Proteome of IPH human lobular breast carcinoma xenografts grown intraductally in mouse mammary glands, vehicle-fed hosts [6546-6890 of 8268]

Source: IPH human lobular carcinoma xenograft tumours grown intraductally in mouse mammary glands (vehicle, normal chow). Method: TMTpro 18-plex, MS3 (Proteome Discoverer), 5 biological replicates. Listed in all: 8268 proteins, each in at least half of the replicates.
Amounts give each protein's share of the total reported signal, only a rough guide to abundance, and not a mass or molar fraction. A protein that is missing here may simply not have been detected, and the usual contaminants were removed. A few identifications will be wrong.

gene	protein	matched species	amount (ppm)
KIN	DNA/RNA-binding protein KIN17	Homo sapiens	17
ZNRF2	E3 ubiquitin-protein ligase ZNRF2	Homo sapiens	17
IFT46	Intraflagellar transport protein 46 homolog	Homo sapiens	17
Cdo1	Cysteine dioxygenase type 1	Mus musculus	17
Ndufb10	NADH dehydrogenase [ubiquinone] 1 beta subcomplex subunit 10	Mus musculus	17
Nap1l1	Nucleosome assembly protein 1-like 1	Mus musculus	17
Ermp1	Endoplasmic reticulum metallopeptidase 1	Mus musculus	17
EHD1	EH domain-containing protein 1	Homo sapiens	17
ARHGAP39	Rho GTPase-activating protein 39	Homo sapiens	17
Cyria	CYFIP-related Rac1 interactor A	Mus musculus	17
Dhrs11	Dehydrogenase/reductase SDR family member 11	Mus musculus	17
NUDT14	Uridine diphosphate glucose pyrophosphatase NUDT14	Homo sapiens	17
CDKN2AIPNL	CDKN2AIP N-terminal-like protein	Homo sapiens	17
SMAP2	Stromal membrane-associated protein 2	Homo sapiens	17
Enah	Protein enabled homolog	Mus musculus	17
Sh3bp1	SH3 domain-binding protein 1	Mus musculus	17
Ptk2b	Protein-tyrosine kinase 2-beta	Mus musculus	17
RRAGA	Ras-related GTP-binding protein A	Homo sapiens	17
Rab3gap1	Rab3 GTPase-activating protein catalytic subunit	Mus musculus	17
FSCN1	Fascin	Homo sapiens	17
Gpihbp1	Glycosylphosphatidylinositol-anchored high density lipoprotein-binding protein 1	Mus musculus	17
GALNT14	Polypeptide N-acetylgalactosaminyltransferase 14	Homo sapiens	17
SORBS3	Vinexin	Homo sapiens	17
Sumo3	Small ubiquitin-related modifier 3	Mus musculus	17
CLPB	Mitochondrial disaggregase	Homo sapiens	17
Mrpl19	Large ribosomal subunit protein bL19m	Mus musculus	17
Scamp3	Secretory carrier-associated membrane protein 3	Mus musculus	17
Ric8a	Chaperone Ric-8A	Mus musculus	17
Pcp4	Calmodulin regulator protein PCP4	Mus musculus	17
SNAPC2	snRNA-activating protein complex subunit 2	Homo sapiens	17
Oxsm	3-oxoacyl-[acyl-carrier-protein] synthase, mitochondrial	Mus musculus	17
Nexn	Nexilin	Mus musculus	17
CRACDL	CRACD-like protein	Homo sapiens	17
STAP2	Signal-transducing adaptor protein 2	Homo sapiens	17
Gclc	Glutamate--cysteine ligase catalytic subunit	Mus musculus	17
Tmem205	Transmembrane protein 205	Mus musculus	17
Cct7	T-complex protein 1 subunit eta	Mus musculus	17
DBNDD1	Dysbindin domain-containing protein 1	Homo sapiens	17
PIGO	GPI ethanolamine phosphate transferase 3, catalytic subunit	Homo sapiens	17
SIGIRR	Single Ig IL-1-related receptor	Homo sapiens	17
CIC	Protein capicua homolog	Homo sapiens	17
Ddi2	Protein DDI1 homolog 2	Mus musculus	17
LSM6	U6 snRNA-associated Sm-like protein LSm6	Homo sapiens	16
FCGBP	IgGFc-binding protein	Homo sapiens	16
Bcl7b	B-cell CLL/lymphoma 7 protein family member B	Mus musculus	16
MRPS10	Small ribosomal subunit protein uS10m	Homo sapiens	16
Txndc15	Thioredoxin domain-containing protein 15	Mus musculus	16
Rbp4	Retinol-binding protein 4	Mus musculus	16
Itgb4	Integrin beta-4	Mus musculus	16
CEP43	Centrosomal protein 43	Homo sapiens	16
AASDHPPT	L-aminoadipate-semialdehyde dehydrogenase-phosphopantetheinyl transferase	Homo sapiens	16
Tpp1	Tripeptidyl-peptidase 1	Mus musculus	16
Trip12	E3 ubiquitin-protein ligase TRIP12	Mus musculus	16
Nolc1	Nucleolar and coiled-body phosphoprotein 1	Mus musculus	16
VPS16	Vacuolar protein sorting-associated protein 16 homolog	Homo sapiens	16
SRGAP1	SLIT-ROBO Rho GTPase-activating protein 1	Homo sapiens	16
CDK14	Cyclin-dependent kinase 14	Homo sapiens	16
KHK	Ketohexokinase	Homo sapiens	16
Picalm	Phosphatidylinositol-binding clathrin assembly protein	Mus musculus	16
Mcm3	DNA replication licensing factor MCM3	Mus musculus	16
ACAD8	Isobutyryl-CoA dehydrogenase, mitochondrial	Homo sapiens	16
Pcyt1a	Choline-phosphate cytidylyltransferase A	Mus musculus	16
SEC23A	Protein transport protein Sec23A	Homo sapiens	16
Ythdf1	YTH domain-containing family protein 1	Mus musculus	16
MRPS25	Small ribosomal subunit protein mS25	Homo sapiens	16
Sec23ip	SEC23-interacting protein	Mus musculus	16
Bcl7c	B-cell CLL/lymphoma 7 protein family member C	Mus musculus	16
HERC1	Probable E3 ubiquitin-protein ligase HERC1	Homo sapiens	16
Serhl	Serine hydrolase-like protein	Mus musculus	16
Txndc12	Thioredoxin domain-containing protein 12	Mus musculus	16
Adprh	ADP-ribosylhydrolase ARH1	Mus musculus	16
MEN1	Menin	Homo sapiens	16
MED4	Mediator of RNA polymerase II transcription subunit 4	Homo sapiens	16
IFT80	Intraflagellar transport protein 80 homolog	Homo sapiens	16
RDH14	Retinol dehydrogenase 14	Homo sapiens	16
Lrrc40	Leucine-rich repeat-containing protein 40	Mus musculus	16
PAIP2B	Polyadenylate-binding protein-interacting protein 2B	Homo sapiens	16
IWS1	Protein IWS1 homolog	Homo sapiens	16
Abhd12	Lysophosphatidylserine lipase ABHD12	Mus musculus	16
Rala	Ras-related protein Ral-A	Mus musculus	16
Impact	Protein IMPACT	Mus musculus	16
Impdh1	Inosine-5'-monophosphate dehydrogenase 1	Mus musculus	16
Fyco1	FYVE and coiled-coil domain-containing protein 1	Mus musculus	16
Snrnp70	U1 small nuclear ribonucleoprotein 70 kDa	Mus musculus	16
CTBP1	C-terminal-binding protein 1	Homo sapiens	16
NKRF	NF-kappa-B-repressing factor	Homo sapiens	16
Fxr1	RNA-binding protein FXR1	Mus musculus	16
ZNF451	E3 SUMO-protein ligase ZNF451	Homo sapiens	16
AMFR	E3 ubiquitin-protein ligase AMFR	Homo sapiens	16
MLYCD	Malonyl-CoA decarboxylase, mitochondrial	Homo sapiens	16
Tatdn1	Deoxyribonuclease TATDN1	Mus musculus	16
YY1	Transcriptional repressor protein YY1	Homo sapiens	16
Skic8	Superkiller complex protein 8	Mus musculus	16
Cobll1	Cordon-bleu protein-like 1	Mus musculus	16
Capns1	Calpain small subunit 1	Mus musculus	16
IMPACT	Protein IMPACT	Homo sapiens	16
Alox5ap	Arachidonate 5-lipoxygenase-activating protein	Mus musculus	16
Mras	Ras-related protein M-Ras	Mus musculus	16
CRYL1	Lambda-crystallin homolog	Homo sapiens	16
SESN2	Sestrin-2	Homo sapiens	16
Dpt	Dermatopontin	Mus musculus	16
TRMT10A	tRNA methyltransferase 10 homolog A	Homo sapiens	16
PNKD	Probable thioesterase PNKD	Homo sapiens	16
TMEM134	Transmembrane protein 134	Homo sapiens	16
Caprin1	Caprin-1	Mus musculus	16
ASAP2	Arf-GAP with SH3 domain, ANK repeat and PH domain-containing protein 2	Homo sapiens	16
PGGHG	Protein-glucosylgalactosylhydroxylysine glucosidase	Homo sapiens	16
UBE2B	Ubiquitin-conjugating enzyme E2 B	Homo sapiens	16
Colgalt1	Procollagen galactosyltransferase 1	Mus musculus	16
Mpv17	Mitochondrial inner membrane protein Mpv17	Mus musculus	16
RRP1B	Ribosomal RNA processing protein 1 homolog B	Homo sapiens	16
Ndufb4	NADH dehydrogenase [ubiquinone] 1 beta subcomplex subunit 4	Mus musculus	16
TUBB2A	Tubulin beta-2A chain	Homo sapiens	16
Manba	Beta-mannosidase	Mus musculus	16
EPG5	Ectopic P granules protein 5 homolog	Homo sapiens	16
Recql	ATP-dependent DNA helicase Q1	Mus musculus	16
RDH16	Retinol dehydrogenase 16	Homo sapiens	16
PPCDC	Phosphopantothenoylcysteine decarboxylase	Homo sapiens	16
Dmd	Dystrophin	Mus musculus	16
LYRM9	LYR motif-containing protein 9	Homo sapiens	16
ITGB4	Integrin beta-4	Homo sapiens	16
UBAC1	Ubiquitin-associated domain-containing protein 1	Homo sapiens	16
TBC1D9B	TBC1 domain family member 9B	Homo sapiens	16
MTMR14	Phosphatidylinositol-3,5-bisphosphate 3-phosphatase MTMR14	Homo sapiens	16
FHL3	Four and a half LIM domains protein 3	Homo sapiens	16
UQCC4	Ubiquinol-cytochrome c reductase complex assembly factor 4	Homo sapiens	16
NIBAN1	Protein Niban 1	Homo sapiens	16
Dcakd	Dephospho-CoA kinase domain-containing protein	Mus musculus	16
ANKIB1	Ankyrin repeat and IBR domain-containing protein 1	Homo sapiens	16
FLVCR1	Choline/ethanolamine transporter FLVCR1	Homo sapiens	16
TRIM47	E3 ubiquitin-protein ligase TRIM47	Homo sapiens	16
Txndc9	Thioredoxin domain-containing protein 9	Mus musculus	16
FAM98B	Protein FAM98B	Homo sapiens	16
CMIP	C-Maf-inducing protein	Homo sapiens	16
TBRG4	FAST kinase domain-containing protein 4	Homo sapiens	16
TTC38	Tetratricopeptide repeat protein 38	Homo sapiens	16
Tbce	Tubulin-specific chaperone E	Mus musculus	16
Pdzk1	Na(+)/H(+) exchange regulatory cofactor NHE-RF3	Mus musculus	16
Mrpl44	Large ribosomal subunit protein mL44	Mus musculus	16
Dgat1	Diacylglycerol O-acyltransferase 1	Mus musculus	16
KRR1	KRR1 small subunit processome component homolog	Homo sapiens	16
EEIG2	EEIG family member 2	Homo sapiens	15
Polr3f	DNA-directed RNA polymerase III subunit RPC6	Mus musculus	15
ABI3BP	Target of Nesh-SH3	Homo sapiens	15
NCOA6	Nuclear receptor coactivator 6	Homo sapiens	15
KIF4A	Chromosome-associated kinesin KIF4A	Homo sapiens	15
RPL13	Large ribosomal subunit protein eL13	Homo sapiens	15
PLCD4	1-phosphatidylinositol 4,5-bisphosphate phosphodiesterase delta-4	Homo sapiens	15
RBM5	RNA-binding protein 5	Homo sapiens	15
Acad8	Isobutyryl-CoA dehydrogenase, mitochondrial	Mus musculus	15
Nadk2	NAD kinase 2, mitochondrial	Mus musculus	15
NEDD4	E3 ubiquitin-protein ligase NEDD4	Homo sapiens	15
Adipoq	Adiponectin	Mus musculus	15
Pdlim3	PDZ and LIM domain protein 3	Mus musculus	15
Arap1	Arf-GAP with Rho-GAP domain, ANK repeat and PH domain-containing protein 1	Mus musculus	15
Tcp1	T-complex protein 1 subunit alpha	Mus musculus	15
SFSWAP	Splicing factor, suppressor of white-apricot homolog	Homo sapiens	15
P3h3	Prolyl 3-hydroxylase 3	Mus musculus	15
BICD2	Protein bicaudal D homolog 2	Homo sapiens	15
SLC27A4	Long-chain fatty acid transport protein 4	Homo sapiens	15
Efl1	Elongation factor-like GTPase 1	Mus musculus	15
Fcn1	Ficolin-1	Mus musculus	15
PGAP1	GPI inositol-deacylase	Homo sapiens	15
RAB6B	Ras-related protein Rab-6B	Homo sapiens	15
ERCC6	DNA excision repair protein ERCC-6	Homo sapiens	15
ARPIN	Arpin	Homo sapiens	15
TIMM8B	Mitochondrial import inner membrane translocase subunit Tim8 B	Homo sapiens	15
RAB43	Ras-related protein Rab-43	Homo sapiens	15
MINPP1	Multiple inositol polyphosphate phosphatase 1	Homo sapiens	15
Tfrc	Transferrin receptor protein 1	Mus musculus	15
ENO2	Gamma-enolase	Homo sapiens	15
Sra1	Steroid receptor RNA activator 1	Mus musculus	15
FGF1	Fibroblast growth factor 1	Homo sapiens	15
Olfml3	Olfactomedin-like protein 3	Mus musculus	15
Wtap	Pre-mRNA-splicing regulator WTAP	Mus musculus	15
Ids	Iduronate 2-sulfatase	Mus musculus	15
Mocs1	Molybdenum cofactor biosynthesis protein 1	Mus musculus	15
MUC5AC	Mucin-5AC	Homo sapiens	15
TMEM214	Transmembrane protein 214	Homo sapiens	15
Ppp1r37	Protein phosphatase 1 regulatory subunit 37	Mus musculus	15
TEX10	Testis-expressed protein 10	Homo sapiens	15
Ppm1a	Protein phosphatase 1A	Mus musculus	15
TMCO3	Transmembrane and coiled-coil domain-containing protein 3	Homo sapiens	15
Myo1d	Unconventional myosin-Id	Mus musculus	15
Mri1	Methylthioribose-1-phosphate isomerase	Mus musculus	15
Dpp7	Dipeptidyl peptidase 2	Mus musculus	15
Ola1	Obg-like ATPase 1	Mus musculus	15
Lmcd1	LIM and cysteine-rich domains protein 1	Mus musculus	15
LENG8	Leukocyte receptor cluster member 8	Homo sapiens	15
ZC3H15	Zinc finger CCCH domain-containing protein 15	Homo sapiens	15
CCNH	Cyclin-H	Homo sapiens	15
MISP	Mitotic interactor and substrate of PLK1	Homo sapiens	15
Ppcdc	Phosphopantothenoylcysteine decarboxylase	Mus musculus	15
Ddx46	Probable ATP-dependent RNA helicase DDX46	Mus musculus	15
Dnajc19	Mitochondrial import inner membrane translocase subunit TIM14	Mus musculus	15
KDM6A	Lysine-specific demethylase 6A	Homo sapiens	15
Vav1	Proto-oncogene vav	Mus musculus	15
RACGAP1	Rac GTPase-activating protein 1	Homo sapiens	15
Zyg11b	Protein zyg-11 homolog B	Mus musculus	15
Stim1	Stromal interaction molecule 1	Mus musculus	15
FBXO4	F-box only protein 4	Homo sapiens	15
Sec63	Translocation protein SEC63 homolog	Mus musculus	15
Nqo2	Ribosyldihydronicotinamide dehydrogenase [quinone]	Mus musculus	15
TRIO	Triple functional domain protein	Homo sapiens	15
ARIH2	E3 ubiquitin-protein ligase ARIH2	Homo sapiens	15
Rbm15	RNA-binding protein 15	Mus musculus	15
Xrcc6	X-ray repair cross-complementing protein 6	Mus musculus	15
SLC25A36	Solute carrier family 25 member 36	Homo sapiens	15
Pxk	PX domain-containing protein kinase-like protein	Mus musculus	15
Cd1d1	Antigen-presenting glycoprotein CD1d1	Mus musculus	15
BCL7C	B-cell CLL/lymphoma 7 protein family member C	Homo sapiens	15
F8a1	40-kDa huntingtin-associated protein	Mus musculus	15
Fhit	Bis(5'-adenosyl)-triphosphatase	Mus musculus	15
Pofut1	GDP-fucose protein O-fucosyltransferase 1	Mus musculus	15
Cebpa	CCAAT/enhancer-binding protein alpha	Mus musculus	15
F10	Coagulation factor X	Mus musculus	15
Sephs2	Selenide, water dikinase 2	Mus musculus	15
Cog6	Conserved oligomeric Golgi complex subunit 6	Mus musculus	15
Gmps	GMP synthase [glutamine-hydrolyzing]	Mus musculus	15
Tmem120b	Transmembrane protein 120B	Mus musculus	15
Actr3b	Actin-related protein 3B	Mus musculus	15
VTI1A	Vesicle transport through interaction with t-SNAREs homolog 1A	Homo sapiens	15
HOMER2	Homer protein homolog 2	Homo sapiens	15
Cpxm2	Inactive carboxypeptidase-like protein X2	Mus musculus	15
Itgb5	Integrin beta-5	Mus musculus	15
Cip2a	Protein CIP2A	Mus musculus	15
ACTR5	Actin-related protein 5	Homo sapiens	15
Tjap1	Tight junction-associated protein 1	Mus musculus	15
CPLX2	Complexin-2	Homo sapiens	15
LTV1	Protein LTV1 homolog	Homo sapiens	15
Armc6	Armadillo repeat-containing protein 6	Mus musculus	15
Nudcd3	NudC domain-containing protein 3	Mus musculus	15
PPIC	Peptidyl-prolyl cis-trans isomerase C	Homo sapiens	14
DAZAP1	DAZ-associated protein 1	Homo sapiens	14
Lama1	Laminin subunit alpha-1	Mus musculus	14
FBXO7	F-box only protein 7	Homo sapiens	14
Snrnp200	U5 small nuclear ribonucleoprotein 200 kDa helicase	Mus musculus	14
SPOUT1	28S rRNA (uridine-N(3))-methyltransferase	Homo sapiens	14
GLUL	Glutamine synthetase	Homo sapiens	14
Fam3a	Protein FAM3A	Mus musculus	14
Aldh5a1	Succinate-semialdehyde dehydrogenase, mitochondrial	Mus musculus	14
Cul4a	Cullin-4A	Mus musculus	14
Thoc3	THO complex subunit 3	Mus musculus	14
PUM2	Pumilio homolog 2	Homo sapiens	14
THAP12	52 kDa repressor of the inhibitor of the protein kinase	Homo sapiens	14
OSCP1	Protein OSCP1	Homo sapiens	14
Htra2	Serine protease HTRA2, mitochondrial	Mus musculus	14
Gclm	Glutamate--cysteine ligase regulatory subunit	Mus musculus	14
Eif4ebp1	Eukaryotic translation initiation factor 4E-binding protein 1	Mus musculus	14
ARL3	ADP-ribosylation factor-like protein 3	Homo sapiens	14
CDH2	Cadherin-2	Homo sapiens	14
Erp44	Endoplasmic reticulum resident protein 44	Mus musculus	14
DERPC	Decreased expression in renal and prostate cancer protein	Homo sapiens	14
Cd180	CD180 antigen	Mus musculus	14
Enpp1	Ectonucleotide pyrophosphatase/phosphodiesterase family member 1	Mus musculus	14
Morf4l1	Mortality factor 4-like protein 1	Mus musculus	14
HNRNPH2	Heterogeneous nuclear ribonucleoprotein H2	Homo sapiens	14
APOBEC3G	DNA dC->dU-editing enzyme APOBEC-3G	Homo sapiens	14
Itgax	Integrin alpha-X	Mus musculus	14
NARS2	Asparaginyl-tRNA synthetase	Homo sapiens	14
TNFAIP2	Tumor necrosis factor alpha-induced protein 2	Homo sapiens	14
Snap29	Synaptosomal-associated protein 29	Mus musculus	14
Cfl2	Cofilin-2	Mus musculus	14
PHKG2	Phosphorylase b kinase gamma catalytic chain, liver/testis isoform	Homo sapiens	14
CIAO2B	Cytosolic iron-sulfur assembly component 2B	Homo sapiens	14
EPN3	Epsin-3	Homo sapiens	14
DNAJC16	DnaJ homolog subfamily C member 16	Homo sapiens	14
Vps26c	Vacuolar protein sorting-associated protein 26C	Mus musculus	14
Acbd6	Acyl-CoA-binding domain-containing protein 6	Mus musculus	14
TMUB1	Transmembrane and ubiquitin-like domain-containing protein 1	Homo sapiens	14
Slc12a9	Solute carrier family 12 member 9	Mus musculus	14
CRMP1	Dihydropyrimidinase-related protein 1	Homo sapiens	14
P3H1	Prolyl 3-hydroxylase 1	Homo sapiens	14
NDFIP1	NEDD4 family-interacting protein 1	Homo sapiens	14
Ddb1	DNA damage-binding protein 1	Mus musculus	14
DNAAF3	Dynein axonemal assembly factor 3	Homo sapiens	14
SUPT16H	FACT complex subunit SPT16	Homo sapiens	14
Wnk1	Serine/threonine-protein kinase WNK1	Mus musculus	14
BBS7	BBSome complex member BBS7	Homo sapiens	14
CCDC97	Coiled-coil domain-containing protein 97	Homo sapiens	14
CAMK2N1	Calcium/calmodulin-dependent protein kinase II inhibitor 1	Homo sapiens	14
ADCY5	Adenylate cyclase type 5	Homo sapiens	14
Oard1	ADP-ribose glycohydrolase OARD1	Mus musculus	14
Lrrc47	Leucine-rich repeat-containing protein 47	Mus musculus	14
QNG1	Queuosine 5'-phosphate N-glycosylase/hydrolase	Mus musculus	14
TTF2	Transcription termination factor 2	Homo sapiens	14
Gucy1a1	Guanylate cyclase soluble subunit alpha-1	Mus musculus	14
HDDC3	Guanosine-3',5'-bis(diphosphate) 3'-pyrophosphohydrolase MESH1	Homo sapiens	14
Apobec2	C->U-editing enzyme APOBEC-2	Mus musculus	14
MAGED1	Melanoma-associated antigen D1	Homo sapiens	14
MRI1	Methylthioribose-1-phosphate isomerase	Homo sapiens	14
WASHC2A	WASH complex subunit 2A	Homo sapiens	14
VPS26C	Vacuolar protein sorting-associated protein 26C	Homo sapiens	14
INTS3	Integrator complex subunit 3	Homo sapiens	14
BRF1	Transcription factor IIIB 90 kDa subunit	Homo sapiens	14
FAM32A	Protein FAM32A	Homo sapiens	14
Ndufs3	NADH dehydrogenase [ubiquinone] iron-sulfur protein 3, mitochondrial	Mus musculus	14
PPIE	Peptidyl-prolyl cis-trans isomerase E	Homo sapiens	14
Pmvk	Phosphomevalonate kinase	Mus musculus	14
Clptm1	Putative lipid scramblase CLPTM1	Mus musculus	14
C1orf174	UPF0688 protein C1orf174	Homo sapiens	14
Aldoc	Fructose-bisphosphate aldolase C	Mus musculus	14
OARD1	ADP-ribose glycohydrolase OARD1	Homo sapiens	14
EPC1	Enhancer of polycomb homolog 1	Homo sapiens	14
RANBP6	Ran-binding protein 6	Homo sapiens	14
Nes	Nestin	Mus musculus	14
P2rx4	P2X purinoceptor 4	Mus musculus	14
Bbc3	Bcl-2-binding component 3	Mus musculus	14
SH2D4A	SH2 domain-containing protein 4A	Homo sapiens	14
BIRC6	Dual E2 ubiquitin-conjugating enzyme/E3 ubiquitin-protein ligase BIRC6	Homo sapiens	14
CENPF	Centromere protein F	Homo sapiens	14
Stx6	Syntaxin-6	Mus musculus	14
SVIP	Small VCP/p97-interacting protein	Homo sapiens	14
Rabl6	Rab-like protein 6	Mus musculus	14
TUBGCP5	Gamma-tubulin complex component 5	Homo sapiens	14
MED8	Mediator of RNA polymerase II transcription subunit 8	Homo sapiens	14
EIF3C	Eukaryotic translation initiation factor 3 subunit C	Homo sapiens	14
Cmya5	Cardiomyopathy-associated protein 5	Mus musculus	14
TBC1D8	TBC1 domain family member 8	Homo sapiens	14
Rpap3	RNA polymerase II-associated protein 3	Mus musculus	13
Snrpb2	U2 small nuclear ribonucleoprotein B''	Mus musculus	13
Psen1	Presenilin-1	Mus musculus	13
Gpc6	Glypican-6	Mus musculus	13
Lyn	Tyrosine-protein kinase Lyn	Mus musculus	13
Fn3krp	Ketosamine-3-kinase	Mus musculus	13
IRX5	Iroquois-class homeodomain protein IRX-5	Homo sapiens	13
OTUD7B	OTU domain-containing protein 7B	Homo sapiens	13
ELP6	Elongator complex protein 6	Homo sapiens	13
SLC9A1	Sodium/hydrogen exchanger 1	Homo sapiens	13
Matr3	Matrin-3	Mus musculus	13
Dctn4	Dynactin subunit 4	Mus musculus	13
TNS3	Tensin-3	Homo sapiens	13
Bicd2	Protein bicaudal D homolog 2	Mus musculus	13
Agfg2	Arf-GAP domain and FG repeat-containing protein 2	Mus musculus	13
NPEPL1	Probable aminopeptidase NPEPL1	Homo sapiens	13
CLIC5	Chloride intracellular channel protein 5	Homo sapiens	13
Tpcn1	Two pore calcium channel protein 1	Mus musculus	13
Igfbp4	Insulin-like growth factor-binding protein 4	Mus musculus	13
RANBP9	Ran-binding protein 9	Homo sapiens	13
PPM1K	Protein phosphatase Mn(2+)-dependent 1K	Homo sapiens	13
DXO	Decapping and exoribonuclease protein	Homo sapiens	13
Ppp1r18	Phostensin	Mus musculus	13
TTC4	Tetratricopeptide repeat protein 4	Homo sapiens	13
GPATCH11	G patch domain-containing protein 11	Homo sapiens	13
MCM3AP	Germinal-center associated nuclear protein	Homo sapiens	13